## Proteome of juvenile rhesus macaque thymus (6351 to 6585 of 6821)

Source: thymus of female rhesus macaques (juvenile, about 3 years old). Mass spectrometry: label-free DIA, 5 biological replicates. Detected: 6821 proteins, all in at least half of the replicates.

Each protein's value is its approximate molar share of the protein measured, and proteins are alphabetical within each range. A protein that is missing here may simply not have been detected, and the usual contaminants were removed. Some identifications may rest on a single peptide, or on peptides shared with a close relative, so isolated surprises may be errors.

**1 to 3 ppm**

| Gene or accession | Protein name |
| --- | --- |
| A0A0H4LFP0 | Immunglobulin light chain variable region |
| A0A1D5Q0E2 |  |
| A0A1D5Q145 |  |
| A0A1D5Q3R8 |  |
| A0A1D5Q4K0 |  |
| A0A1D5Q4R2 |  |
| A0A1D5Q579 |  |
| A0A1D5Q875 |  |
| A0A1D5QA16 |  |
| A0A1D5QBT2 |  |
| A0A1D5QD00 |  |
| A0A1D5QD08 |  |
| A0A1D5QF54 |  |
| A0A1D5QFA0 |  |
| A0A1D5QGQ0 |  |
| A0A1D5QK63 |  |
| A0A1D5QLY1 |  |
| A0A1D5QMH5 |  |
| A0A1D5QMJ9 |  |
| A0A1D5QS01 |  |
| A0A1D5QSP3 |  |
| A0A1D5QST5 |  |
| A0A1D5QTV6 |  |
| A0A1D5QXD4 | T cell receptor beta variable 6-1 |
| A0A1D5QY80 |  |
| A0A1D5R2V6 |  |
| A0A1D5R3X8 |  |
| A0A1D5R420 |  |
| A0A1D5R5S9 |  |
| A0A1D5R6B6 |  |
| A0A1D5R724 |  |
| A0A1D5R7V4 |  |
| A0A1D5RAN8 |  |
| A0A1D5RB34 |  |
| A0A1D5RCM6 |  |
| A0A1D5RFJ3 |  |
| A0A1D5RGN3 |  |
| AASS | Alpha-aminoadipic semialdehyde synthase, mitochondrial |
| ABHD15 | Protein ABHD15 |
| ABI2 | Abl interactor 2 |
| ACE | Angiotensin-converting enzyme |
| AEBP1 | Adipocyte enhancer-binding protein 1 |
| AGPAT1 | 1-acyl-sn-glycerol-3-phosphate acyltransferase |
| ALG6 | Alpha-1,3-glucosyltransferase |
| ANKRD22 | Ankyrin repeat domain 22 |
| ANKRD27 | Ankyrin repeat domain-containing protein 27 |
| ANKRD49 | Ankyrin repeat domain-containing protein 49 |
| ANKS1A | Ankyrin repeat and SAM domain-containing protein 1A |
| AP4E1 | AP-4 complex subunit epsilon |
| APLP2 | Amyloid beta precursor like protein 2 |
| APOBEC3G | DNA dC->dU-editing enzyme APOBEC-3G |
| ARHGEF10 | Rho guanine nucleotide exchange factor 10 |
| ARHGEF40 | Rho guanine nucleotide exchange factor 40 |
| ARRDC1 | Arrestin domain-containing protein 1 |
| ASPA | Aspartoacylase |
| ATF1 | Activating transcription factor 1 |
| ATG9A | Autophagy-related protein 9 |
| ATP6V0A2 | V-type proton ATPase subunit a |
| ATRN | Attractin |
| B3GALT6 | Hexosyltransferase |
| BAZ2A | Bromodomain adjacent to zinc finger domain protein 2A |
| BIVM | DNA excision repair protein ERCC-5 |
| BOLA3 | BolA-like protein 3 |
| BPNT2 | Golgi-resident adenosine 3',5'-bisphosphate 3'-phosphatase |
| BRAP | BRCA1-associated protein |
| BTD | Biotinidase |
| BTLA | B- and T-lymphocyte attenuator |
| C2H3orf38 | Chromosome 2 C3orf38 homolog |
| CAP2 | Adenylyl cyclase-associated protein |
| CASP4 | Caspase 4 |
| CCDC88A | Coiled-coil domain containing 88A |
| CD180 | CD180 antigen |
| CD84 | CD84 molecule |
| CDK13 | Cyclin dependent kinase 13 |
| CDK5RAP2 | CDK5 regulatory subunit-associated protein 2 |
| CEACAM6 | CEA cell adhesion molecule 5 |
| CEP78 | Centrosomal protein of 78 kDa |
| CEP95 | Centrosomal protein 95 |
| CHCHD6 | Coiled-coil-helix-coiled-coil-helix domain containing 6 |
| CHI3L1 | Chitinase-3-like protein 1 |
| CIB1 | Calcium and integrin-binding protein 1 |
| CIT | Citron Rho-interacting kinase |
| CMIP | C-Maf-inducing protein |
| COL6A5 | Collagen alpha-5(VI) chain |
| CPN2 | Carboxypeptidase N subunit 2 |
| CRADD | Death domain-containing protein CRADD |
| DDHD1 | DDHD domain containing 1 |
| DDX11 | DEAD/H-box helicase 11 |
| DDX59 | Probable ATP-dependent RNA helicase DDX59 |
| DGCR8 | DGCR8 microprocessor complex subunit |
| DHX37 | DEAH-box helicase 37 |
| DNAJC21 | DnaJ homolog subfamily C member 21 |
| DSCC1 | Sister chromatid cohesion protein DCC1 |
| DTX2 | E3 ubiquitin-protein ligase |
| DYNLT3 | Dynein light chain Tctex-type 3 |
| EGK_00057 | UV-stimulated scaffold protein A |
| EGK_00434 | Sodium/hydrogen exchanger |
| EGK_01461 | Spectrin alpha chain, erythrocytic 1 |
| EGK_01568 | E3 ubiquitin-protein ligase TRIM11 |
| EGK_02589 | Ig-like domain-containing protein |
| EGK_04409 | Origin recognition complex subunit 4 |
| EGK_05436 | Exocyst complex component |
| EGK_08374 | Transcription elongation factor, mitochondrial |
| EGK_09058 | Chromo domain-containing protein |
| EGK_10425 | Nucleoside diphosphate-linked moiety X motif 19, mitochondrial |
| EGK_12722 | VWFA domain-containing protein |
| EGK_13846 | Oxysterol-binding protein |
| EGK_14004 | DUF4097 domain-containing protein |
| EGK_14326 | Retinoic acid receptor responder protein 2 |
| EGK_15287 | Alpha-L-fucosidase |
| EGK_15318 | mitogen-activated protein kinase kinase kinase |
| EGK_16311 | succinate dehydrogenase |
| EGK_16444 | Tetratricopeptide repeat protein 33 |
| EGK_17039 | Coiled-coil domain containing 69 |
| EGK_18070 | Receptor-interacting serine/threonine-protein kinase 3 |
| EGK_18134 | C-type lectin domain family 14 member A |
| EGK_18624 | Ig-like domain-containing protein |
| EGK_19801 | RUN and FYVE domain-containing protein 2 |
| EGK_19932 | SH2 domain-containing protein |
| EGK_20134 | Serine protease HTRA1 |
| EGK_20242 | Hydroxyacyl-CoA dehydrogenase trifunctional multienzyme complex subunit beta |
| EHBP1 | EH domain binding protein 1 |
| ELMOD2 | ELMO domain containing 2 |
| EMC8 | ER membrane protein complex subunit 8 |
| ENPP1 | Ectonucleotide pyrophosphatase/phosphodiesterase family member 1 |
| ENTPD5 | nucleoside diphosphate phosphatase |
| EPB41L1 | Erythrocyte membrane protein band 4.1 like 1 |
| EPS8 | Epidermal growth factor receptor kinase substrate 8 |
| ERCC4 | DNA repair endonuclease XPF |
| F6Q7J4 |  |
| F6QCX2 |  |
| F6SN44 |  |
| F6V8D4 |  |
| F6V9D2 |  |
| F7AA05 |  |
| F7BPT8 |  |
| F7EXS1 |  |
| F7FP28 |  |
| F7H2U3 |  |
| F7HGR2 |  |
| F7HHJ9 |  |
| FBP1 | Fructose-1,6-bisphosphatase 1 |
| FHIP1A | FHF complex subunit HOOK interacting protein 1A |
| FPGS | Folylpolyglutamate synthase |
| GLT8D1 | Glycosyltransferase 8 domain-containing protein 1 |
| GTPBP10 | GTP-binding protein 10 |
| GZMM | Granzyme M |
| HAUS1 | HAUS augmin-like complex subunit 1 |
| HPS1 | HPS1 biosis of lysosomal organelles complex 3 subunit 1 |
| ING3 | Inhibitor of growth protein |
| INTS6L | Integrator complex subunit 6 like |
| ITGA2 | Integrin alpha-2 |
| ITM2B | Integral membrane protein 2 |
| JMJD7 | Bifunctional peptidase and (3S)-lysyl hydroxylase JMJD7 |
| KIAA0100 | KIAA0100 |
| KIAA1143 | KIAA1143 |
| LPCAT4 | Lysophosphatidylcholine acyltransferase 4 |
| MADD | MAP kinase-activating death domain protein |
| MBLAC1 | Metallo-beta-lactamase domain-containing protein 1 |
| MBLAC2 | Acyl-coenzyme A thioesterase MBLAC2 |
| MED12 | Mediator complex subunit 12 |
| MPV17L2 | MPV17 mitochondrial inner membrane protein like 2 |
| MUCL1 | Mucin-like 1 |
| NAA40 | N-alpha-acetyltransferase 40 |
| NFIA | Nuclear factor 1 |
| NRIP2 | Nuclear receptor interacting protein 2 |
| NRP2 | Neuropilin |
| NSA2 | Ribosome biogenesis protein NSA2 homolog |
| NT5C3B | 5'-nucleotidase |
| NUF2 | Kinetochore protein NUF2 |
| PALM | Paralemmin-1 |
| PAN2 | PAN2-PAN3 deadenylation complex catalytic subunit PAN2 |
| PHF11 | PHD finger protein 11 isoform a |
| PHF20L1 | PHD finger protein 20-like protein 1 |
| PHLDA3 | Pleckstrin homology-like domain family A member 3 |
| PIK3R2 | Phosphatidylinositol 3-kinase regulatory subunit beta |
| PLVAP | Plasmalemma vesicle associated protein |
| PON2 | Paraoxonase |
| PRXL2C | Peroxiredoxin like 2C |
| PTPRM | protein-tyrosine-phosphatase |
| RAB12 | Ras-related protein Rab-12 |
| RABGGTB | Geranylgeranyl transferase type II subunit beta |
| RAI14 | Retinoic acid induced 14 |
| RALGAPA1 | Ral GTPase activating protein catalytic subunit alpha 1 |
| RASSF1 | Ras association domain-containing protein 1 |
| RFX2 | DNA-binding protein RFX2 |
| RIC1 | Guanine nucleotide exchange factor subunit RIC1 |
| RIN3 | Ras and Rab interactor 3 |
| RIOK1 | Serine/threonine-protein kinase RIO1 |
| RMND5A | RING-type E3 ubiquitin transferase |
| RNF5 | E3 ubiquitin-protein ligase RNF |
| S1PR4 | Sphingosine 1-phosphate receptor 4 |
| SAMD9L | Sterile alpha motif domain-containing protein 9-like |
| SCARA5 | Scavenger receptor class A member 5 |
| SETD2 | Histone-lysine N-methyltransferase SETD2 |
| SIN3B | Paired amphipathic helix protein Sin3b |
| SLC16A1 | Monocarboxylate transporter 1 |
| SLC25A15 | Mitochondrial ornithine transporter 1 |
| SLC38A10 | Putative sodium-coupled neutral amino acid transporter 10 isoform a |
| SLC41A3 | Solute carrier family 41 member |
| SMARCAL1 | SWI/SNF-related matrix-associated actin-dependent regulator of chromatin subfamily A-like protein 1 |
| SPATS2L | SPATS2-like protein isoform a |
| SPON1 | Spondin-1 |
| SSH2 | protein-serine/threonine phosphatase |
| ST14 | matriptase |
| STARD3NL | MLN64 N-terminal domain homolog |
| STARD7 | StAR-related lipid transfer protein 7, mitochondrial |
| SULT1A3 | Sulfotransferase |
| SVIP | Small VCP interacting protein |
| TAF1 | TATA-box binding protein associated factor 1 |
| TIMM17B | Translocase of inner mitochondrial membrane 17B |
| TMEM223 | Transmembrane protein 223 |
| TMEM63B | Transmembrane protein 63B |
| TNIP1 | TNFAIP3-interacting protein 1 |
| TOMM20 | Mitochondrial import receptor subunit TOM20 homolog |
| TRIP11 | Thyroid hormone receptor interactor 11 |
| TSEN54 | tRNA splicing endonuclease subunit 54 |
| TSPAN13 | Tetraspanin-13 |
| TSPAN8 | Tetraspanin |
| TTC7B | Tetratricopeptide repeat protein 7B |
| TYROBP | TYRO protein tyrosine kinase-binding protein |
| UBR2 | E3 ubiquitin-protein ligase |
| URB1 | URB1 ribosome biosis homolog |
| USP25 | Ubiquitin carboxyl-terminal hydrolase 25 |
| USP34 | Ubiquitin carboxyl-terminal hydrolase 34 |
| VNN1 | Pantetheinase |
| VPS37C | VPS37C subunit of ESCRT-I |
| VSIG4 | V-set and immunoglobulin domain containing 4 |
| WDR24 | GATOR2 complex protein WDR24 |
| WRAP73 | WD repeat-containing protein WRAP73 |
| ZC3H7B | Zinc finger CCCH-type containing 7B |
| ZCCHC10 | Zinc finger CCHC-type containing 10 |
| ZMYM4 | Zinc finger MYM-type containing 4 |
| ZNF598 | RING-type E3 ubiquitin transferase |
| ZNHIT2 | Zinc finger HIT-type containing 2 |